== GM23292p (ND-B17), Drosophila melanogaster ==

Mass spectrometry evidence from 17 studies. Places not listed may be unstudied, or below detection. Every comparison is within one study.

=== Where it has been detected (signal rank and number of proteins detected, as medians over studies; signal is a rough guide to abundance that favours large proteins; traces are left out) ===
- flight muscle; rank 130 of 2200 (1 study)
- whole body; rank 210 of 4300 (2 studies, 190 to 240)
- prepupa; rank 340 of 6900 (1 study)
- head; rank 420 of 5300 (3 studies, 270 to 450)
- larva; rank 800 of 5100 (2 studies, 390 to 1200)
- testis; rank 970 of 5700 (1 study)
- midgut; rank 640 of 1900 (2 studies, 440 to 840)
- embryo; rank 700 of 1600 (1 study)

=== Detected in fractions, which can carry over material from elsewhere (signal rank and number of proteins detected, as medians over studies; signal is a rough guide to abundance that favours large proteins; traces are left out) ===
- brain, mitochondria; rank 300 of 2000 (1 study)
- L2-4 cells, final pellet; rank 480 of 3300 (1 study)
- Kc167 cells, nucleus; rank 620 of 3600 (1 study)
- L2-4 cells, membranes; rank 720 of 3900 (1 study)
- embryo, nucleus; rank 850 of 3600 (1 study)
- S2 cells, lipid droplets; rank 1000 of 4100 (1 study)
- L2-4 cells, soluble nuclear extract; rank 1100 of 3800 (1 study)

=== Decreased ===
- POLγ exonuclease-deficient mtDNA mutator vs tamas wild-type control, in fat body of third instar Drosophila melanogaster larvae: 2.1× (n=4)
- salm knockdown vs wild type, in indirect flight muscles of adult Drosophila melanogaster: 5× (n=2)
- POLγ exonuclease-deficient mtDNA mutator vs tamas wild-type control, in whole third instar Drosophila melanogaster larvae: 2.3× (n=4)

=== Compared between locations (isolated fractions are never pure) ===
- jump muscle vs flight muscle, in Drosophila melanogaster: 22× lower (n=2)